**Sft2d1 Vesicle transport protein SFT2A, Mus musculus [Q5SSN7]**

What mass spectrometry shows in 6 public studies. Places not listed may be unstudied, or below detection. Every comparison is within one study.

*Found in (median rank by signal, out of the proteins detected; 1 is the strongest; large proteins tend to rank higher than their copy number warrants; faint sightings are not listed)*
  alveolar macrophages: #2100 of 4000 (1 study)
  intestinal epithelial cells: #3700 of 7300 (1 study)
  testis: #5400 of 8400 (1 study)

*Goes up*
  brain of C57BL/6J mice | 4 weeks vs 1 week of age | 1.5× (n=9)
  phagosomes isolated from RAW264.7 mouse macrophages | IFN-γ activation vs resting | 3× (n=3)
  spleen of C57BL/6J mice | 4 weeks vs 1 week of age | 1.6× (n=10)

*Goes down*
  primary B cells from mouse lymph nodes | activated vs naive | quantified only in Naive (n=3)